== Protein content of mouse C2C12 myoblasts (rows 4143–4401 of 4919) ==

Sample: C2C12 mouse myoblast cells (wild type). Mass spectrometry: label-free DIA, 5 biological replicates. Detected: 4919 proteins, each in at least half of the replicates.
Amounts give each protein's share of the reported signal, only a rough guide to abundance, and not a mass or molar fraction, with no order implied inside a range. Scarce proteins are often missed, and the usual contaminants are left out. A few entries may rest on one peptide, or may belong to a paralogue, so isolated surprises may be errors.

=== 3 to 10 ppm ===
Gene,Protein
3110009E18Rik,UPF0538 protein C2orf76 homolog
Aagab,Alpha- and gamma-adaptin-binding protein p34
Aasdhppt,L-aminoadipate-semialdehyde dehydrogenase-phosphopantetheinyl transferase
Abhd17b,Alpha/beta hydrolase domain-containing protein 17B
Afap1l2,Actin filament-associated protein 1-like 2
Afdn,"Afadin, adherens junction formation factor"
Afg1l,AFG1-like ATPase
Agpat3,1-acyl-sn-glycerol-3-phosphate acyltransferase gamma
Akap10,"A-kinase anchor protein 10, mitochondrial"
Akap9,A-kinase anchor protein 9
Aldoc,Fructose-bisphosphate aldolase C
Alg10b,"Dol-P-Glc:Glc(2)Man(9)GlcNAc(2)-PP-Dol alpha-1,2-glucosyltransferase"
Ammecr1l,AMMECR1-like protein
Ankmy2,Ankyrin repeat and MYND domain-containing protein 2
Ankrd13a,Ankyrin repeat domain-containing protein 13A
Ap4m1,AP-4 complex subunit mu-1
Ap5b1,AP-5 complex subunit beta-1
Arhgef10,Rho guanine nucleotide exchange factor 10
Arl15,ADP-ribosylation factor-like protein 15
Atf7,Cyclic AMP-dependent transcription factor ATF-7
Atg2b,Autophagy-related protein 2 homolog B
Atp13a3,Polyamine-transporting ATPase 13A3
Atpaf2,ATP synthase mitochondrial F1 complex assembly factor 2
Atpsckmt,ATP synthase subunit C lysine N-methyltransferase
Atraid,All-trans retinoic acid-induced differentiation factor
Atrn,Attractin
Aurka,Aurora kinase A
Bbip1,BBSome interacting protein 1
Bltp3b,Bridge-like lipid transfer protein family member 3B
Bmp1,Bone morphogenetic protein 1
Bod1l,Biorientation of chromosomes in cell division protein 1-like 1
Brd1,Bromodomain-containing protein 1
Carmil1,F-actin-uncapping protein LRRC16A
Casp7,Caspase-7
Cby1,Protein chibby homolog 1
Ccdc91,Coiled-coil domain-containing protein 91
Cd80,T-lymphocyte activation antigen CD80
Cdc42ep5,Cdc42 effector protein 5
Cdk13,Cyclin-dependent kinase 13
Cdk19,Cyclin-dependent kinase 19
Cdkal1,Threonylcarbamoyladenosine tRNA methylthiotransferase
Cep250,Centrosome-associated protein CEP250
Cetn2,Centrin-2
Chchd7,Coiled-coil-helix-coiled-coil-helix domain-containing protein 7
Chd3,DNA helicase
Ciao3,Cytosolic iron-sulfur assembly component 3
Cnot10,CCR4-NOT transcription complex subunit 10
Cnot7,CCR4-NOT transcription complex subunit 7
Coa5,Cytochrome c oxidase assembly factor 5
Cog2,Conserved oligomeric Golgi complex subunit 2
Cox6a1,"Cytochrome c oxidase subunit 6A1, mitochondrial"
Cp,Ceruloplasmin
Cpne2,Copine-2
Ctdnep1,CTD nuclear envelope phosphatase 1
Cyb5r4,Cytochrome b5 reductase 4
Cyp26a1,Cytochrome P450 26A1
Dda1,DET1- and DDB1-associated protein 1
Ddx28,Probable ATP-dependent RNA helicase DDX28
Ddx31,ATP-dependent DNA helicase DDX31
Ddx51,ATP-dependent RNA helicase DDX51
Dennd2b,DENN domain-containing protein 2B
Dhx57,Putative ATP-dependent RNA helicase DHX57
Dmac1,Distal membrane-arm assembly complex protein 1
Dnah2,Dynein axonemal heavy chain 2
Dnajc5,DnaJ homolog subfamily C member 5
Dph6,Diphthine--ammonia ligase
DSCC1,Sister chromatid cohesion protein DCC1
Dusp12,Dual specificity protein phosphatase 12
Dync2li1,Cytoplasmic dynein 2 light intermediate chain 1
Eef1akmt2,EEF1A lysine methyltransferase 2
Elovl1,Very long chain fatty acid elongase 1
Endod1,Endonuclease domain-containing 1 protein
Endog,"Endonuclease G, mitochondrial"
Epn1,Epsin-1
Eps8l2,Epidermal growth factor receptor kinase substrate 8-like protein 2
Erf,ETS domain-containing transcription factor ERF
Exog,"Nuclease EXOG, mitochondrial"
Fbxl20,F-box/LRR-repeat protein 20
Fbxo2,F-box only protein 2
Fbxo21,F-box only protein 21
Fcgrt,IgG receptor FcRn large subunit p51
Fitm2,Acyl-coenzyme A diphosphatase FITM2
Flad1,FAD synthase
Fndc3a,Fibronectin type-III domain-containing protein 3A
Ftsj1,tRNA (cytidine(32)/guanosine(34)-2'-O)-methyltransferase
Fv4,Retrovirus-related Env polyprotein from Fv-4 locus
Galns,N-acetylgalactosamine-6-sulfatase
Galnt7,N-acetylgalactosaminyltransferase 7
Gdpgp1,GDP-D-glucose phosphorylase 1
Gemin6,Gem-associated protein 6
Ggct,Gamma-glutamylcyclotransferase
Glrx2,"Glutaredoxin-2, mitochondrial"
Gm50478,"Predicted gene, 50478"
Gnb4,Guanine nucleotide-binding protein subunit beta-4
Gorasp1,Golgi reassembly-stacking protein 1
Gpatch11,G patch domain-containing protein 11
Gprc5b,G-protein coupled receptor family C group 5 member B
Gtf2a1,Transcription initiation factor IIA subunit 1
Hacd3,Very-long-chain (3R)-3-hydroxyacyl-CoA dehydratase 3
Haus1,HAUS augmin-like complex subunit 1
Haus3,HAUS augmin-like complex subunit 3
Hebp2,Heme-binding protein 2
Helz,Probable helicase with zinc finger domain
Hmgn1,Non-histone chromosomal protein HMG-14
Hps5,BLOC-2 complex member HPS5
Hycc1,Hyccin
Igf1r,Insulin-like growth factor 1 receptor
Inpp5b,"Type II inositol 1,4,5-trisphosphate 5-phosphatase"
Ints12,Integrator complex subunit 12
Ints9,Integrator complex subunit 9
Isoc2a,Isochorismatase domain-containing protein 2A
Jtb,Protein JTB
Kbtbd11,Kelch repeat and BTB domain-containing protein 11
Kdelr3,ER lumen protein-retaining receptor 3
Klc4,Kinesin light chain 4
Lamtor4,Ragulator complex protein LAMTOR4
Lbh,Protein LBH
Leo1,RNA polymerase-associated protein LEO1
Leprot,Leptin receptor gene-related protein
Limd1,LIM domain-containing protein 1
Limk1,LIM domain kinase 1
Litaf,Lipopolysaccharide-induced tumor necrosis factor-alpha factor homolog
Llph,Protein LLP homolog
Lpcat1,Lysophosphatidylcholine acyltransferase 1
Lpgat1,Acyl-CoA:lysophosphatidylglycerol acyltransferase 1
Lztfl1,Leucine zipper transcription factor-like protein 1
Mboat7,Membrane-bound acylglycerophosphatidylinositol O-acyltransferase MBOAT7
Med30,Mediator of RNA polymerase II transcription subunit 30
Mfsd10,Major facilitator superfamily domain-containing protein 10
Minpp1,Multiple inositol polyphosphate phosphatase 1
Mios,GATOR2 complex protein MIOS
Mki67,Proliferation marker protein Ki-67
Mrps10,Small ribosomal subunit protein uS10m
mt-Co3,Cytochrome c oxidase subunit 3
Myl12b,Myosin regulatory light chain 12B
Myl6b,Myosin light chain 6B
Naa38,"N-alpha-acetyltransferase 38, NatC auxiliary subunit"
Nagpa,N-acetylglucosamine-1-phosphodiester alpha-N-acetylglucosaminidase
Natd1,Protein NATD1
Nav1,Neuron navigator 1
Nck2,Cytoplasmic protein NCK2
Ndufaf5,"Arginine-hydroxylase NDUFAF5, mitochondrial"
Nfat5,Nuclear factor of activated T-cells 5
Nfkbia,NF-kappa-B inhibitor alpha
Ngly1,Peptide-N(4)-(N-acetyl-beta-glucosaminyl)asparagine amidase
Nol9,Polynucleotide 5'-hydroxyl-kinase NOL9
Nr2c1,Nuclear receptor subfamily 2 group C member 1
Nsmce2,E3 SUMO-protein ligase NSE2
Nsun4,5-cytosine rRNA methyltransferase NSUN4
Nubpl,Iron-sulfur cluster transfer protein NUBPL
Nudt6,Nucleoside diphosphate-linked moiety X motif 6
Oas2,2'-5'-oligoadenylate synthase 2
Or8g19,Olfactory receptor
Pacc1,Proton-activated chloride channel
Pcnt,Pericentrin
Pdrg1,p53 and DNA damage-regulated protein 1
Pdzd8,PDZ domain-containing protein 8
Pet117,"Protein PET117 homolog, mitochondrial"
Pex39,Peroxisomal biogenesis factor 39
Phc2,Polyhomeotic-like protein 2
Pik3cb,"Phosphatidylinositol 4,5-bisphosphate 3-kinase catalytic subunit beta isoform"
Plau,Urokinase-type plasminogen activator
Plaur,Urokinase plasminogen activator surface receptor
Plcg2,"1-phosphatidylinositol 4,5-bisphosphate phosphodiesterase gamma-2"
Pogz,Pogo transposable element with ZNF domain
Pou2f1/Pou2f3,"POU domain, class 2, transcription factor 1"
Ppm1l,Protein phosphatase 1L
Ppp6r2,Serine/threonine-protein phosphatase 6 regulatory subunit 2
Prcc,Papillary Renal Cell carcinoma (Translocation-associated)
Prepl,Prolyl endopeptidase-like
Prim1,DNA primase small subunit
Prorsd1,Prolyl-tRNA synthetase associated domain-containing protein 1
Prxl2a,Peroxiredoxin-like 2A
Psmd10,26S proteasome non-ATPase regulatory subunit 10
Ptcd1,"Pentatricopeptide repeat-containing protein 1, mitochondrial"
Pxdn,Peroxidasin homolog
Q8VE95,UPF0598 protein C8orf82 homolog
Rab3il1,Guanine nucleotide exchange factor for Rab-3A
Ralgps2,Ras-specific guanine nucleotide-releasing factor RalGPS2
Rap2b,Ras-related protein Rap-2b
Rap2c,Ras-related protein Rap-2c
Rassf1,Ras association domain-containing protein 1
Rbm33,RNA-binding protein 33
Rbm42,RNA-binding protein 42
Rbm6,RNA binding motif protein 6
Rexo4,RNA exonuclease 4
Rgl3,Ral guanine nucleotide dissociation stimulator-like 3
Rigi,Antiviral innate immune response receptor RIG-I
Riox1,Ribosomal oxygenase 1
Rmnd1,Required for meiotic nuclear division protein 1 homolog
Rprd2,Regulation of nuclear pre-mRNA domain-containing protein 2
Rtn2,Reticulon-2
Rusf1,RUS family member 1
Scamp1,Secretory carrier-associated membrane protein 1
Scoc,Short coiled-coil protein
Sdf4,45 kDa calcium-binding protein
Sdhaf2,"Succinate dehydrogenase assembly factor 2, mitochondrial"
Selenbp1/Selenbp2,Methanethiol oxidase
Selenoo,"Protein adenylyltransferase SelO, mitochondrial"
Senp1,Sentrin-specific protease 1
Sipa1l1,Signal-induced proliferation-associated 1-like protein 1
Six1/Six2,Homeobox protein SIX1
Slc12a9,Solute carrier family 12 member 9
Slc25a46,Mitochondrial outer membrane protein SLC25A46
Smarcd3,SWI/SNF-related matrix-associated actin-dependent regulator of chromatin subfamily D member 3
Smg5,Nonsense-mediated mRNA decay factor SMG5
Smg7,Nonsense-mediated mRNA decay factor SMG7
Smim26,"Gene model 561, (NCBI)"
Snx11,Sorting nexin-11
Snx24,Sorting nexin-24
Spast,Spastin
Spc24,Kinetochore protein Spc24
Spg11,Spatacsin
Srek1,Splicing regulatory glutamine/lysine-rich protein 1
Srsf4,Serine/arginine-rich splicing factor 4
Ss18,Protein SSXT
Ssna1,Microtubule nucleation factor SSNA1
Stambp,STAM-binding protein
Steep1,STING ER exit protein
Sting1,Stimulator of interferon genes protein
Stk39,STE20/SPS1-related proline-alanine-rich protein kinase
Synrg,Synergin gamma
Taf9,Transcription initiation factor TFIID subunit 9
Tdrd3,Tudor domain-containing protein 3
Tdrd7,Tudor domain-containing protein 7
Tgoln1,Trans-Golgi network integral membrane protein 1
Thyn1,Thymocyte nuclear protein 1
Timm10b,Mitochondrial import inner membrane translocase subunit Tim10 B
Timm17a,Mitochondrial import inner membrane translocase subunit Tim17-A
Tmed3,Transmembrane emp24 domain-containing protein 3
Tmem63b,Mechanosensitive cation channel TMEM63B
Tnfrsf10b,Tumor necrosis factor receptor superfamily member 10B
Tnfrsf23,Tumor necrosis factor receptor superfamily member 23
Tnip1,TNFAIP3-interacting protein 1
Tp53rkb,EKC/KEOPS complex subunit Tp53rkb
Tpcn1,Two pore calcium channel protein 1
Tpgs1,Tubulin polyglutamylase complex subunit 1
Trafd1,TRAF-type zinc finger domain-containing protein 1
Tsc2,Tuberin
Tspan15,Tetraspanin-15
Ttl,Tubulin--tyrosine ligase
Tubgcp4,Gamma-tubulin complex component 4
Ube2q2,Ubiquitin-conjugating enzyme E2 Q2
Upp1,Uridine phosphorylase 1
Usp16,Ubiquitin carboxyl-terminal hydrolase 16
Uxs1,UDP-glucuronic acid decarboxylase 1
Vcpkmt,Protein N-lysine methyltransferase METTL21D
Vmp1,Vacuole membrane protein 1
Vrk2,Serine/threonine-protein kinase VRK2
Wdr41,WD repeat-containing protein 41
Wdr54,WD repeat-containing protein 54
Wdr62,WD repeat-containing protein 62
Wipf2,WAS/WASL-interacting protein family member 2
Wwc2,Protein WWC2
Zc3h13,Zinc finger CCCH domain-containing protein 13
Zfand6,AN1-type zinc finger protein 6
Zftraf1,Zinc finger TRAF-type-containing protein 1
Zfyve19,Abscission/NoCut checkpoint regulator
Zzef1,Zinc finger ZZ-type and EF-hand domain-containing protein 1